Title: Proteins co-immunoprecipitating with HA-tagged V-ATPase subunit B2 in mouse embryonic fibroblasts

The vacuolar H+-ATPase (V-ATPase) acidifies lysosomes. It is built from a membrane-embedded Vo domain and a peripheral, cytosolic V1 domain, and the two can reversibly assemble and disassemble to switch pumping on and off. SV40-immortalized mouse embryonic fibroblasts expressing an N-terminally 3xHA-tagged human ATP6V1B2, a V1 subunit, were lysed, and the tagged protein was pulled down with anti-HA antibodies. Cells carrying an empty vector went through the same pull-down as the control, with both populations SILAC-labelled and their lysates mixed before immunoprecipitation.

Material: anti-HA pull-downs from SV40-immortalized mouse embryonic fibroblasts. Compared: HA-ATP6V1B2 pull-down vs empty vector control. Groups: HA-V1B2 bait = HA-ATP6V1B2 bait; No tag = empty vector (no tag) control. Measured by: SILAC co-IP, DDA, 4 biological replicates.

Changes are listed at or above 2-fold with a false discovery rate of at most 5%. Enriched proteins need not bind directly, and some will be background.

Of 686 proteins tested, 14 were enriched.

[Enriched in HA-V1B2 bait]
- Atp6v1a V-type proton ATPase catalytic subunit A  34x, 4/4 agree
- Atp6v1d V-type proton ATPase subunit D  25x, 4/4 agree
- Atp6v1e1 V-type proton ATPase subunit E 1  22x, 4/4 agree
- Atp6v0d1 V-type proton ATPase subunit d 1  21x, 4/4 agree
- Atp6v1h V-type proton ATPase subunit H  16x, 4/4 agree
- Lamtor1 Ragulator complex protein LAMTOR1  14x, 4/4 agree
- Atp6v0a1 V-type proton ATPase 116 kDa subunit a 1  12x, 4/4 agree
- Atp6v1g1 V-type proton ATPase subunit G 1  11x, 4/4 agree
- Atp6v1b2 V-type proton ATPase subunit B, brain isoform  10x, 4/4 agree
- Flot1 Flotillin-1  8.7x, 4/4 agree
- Atp6v0c V-type proton ATPase 16 kDa proteolipid subunit c  8.2x, 4/4 agree
- Flot2 Flotillin-2  7.7x, 4/4 agree
- Atp6v1f V-type proton ATPase subunit F  7x, 4/4 agree
- Lamtor3 Ragulator complex protein LAMTOR3  6.7x, 4/4 agree

Most of the enriched proteins are V-ATPase subunits from both domains: the V1 subunits A, D, E1, G1, H and F, and the Vo subunits a1, c and d1. This means the bait captures assembled pumps, not just the V1 domain. The Ragulator components LAMTOR1 and LAMTOR3, which dock at the lysosomal V-ATPase, and the raft proteins flotillin-1 and -2 also co-purify.